**Sus scrofa EMP3, Epithelial membrane protein 3**

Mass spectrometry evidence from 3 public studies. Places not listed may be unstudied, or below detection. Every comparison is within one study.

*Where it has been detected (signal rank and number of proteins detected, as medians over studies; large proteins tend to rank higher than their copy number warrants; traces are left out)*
lung — #1300 of 6100 (1 study)
artery — #1300 of 2100 (1 study)
cecum — #1700 of 3500 (1 study)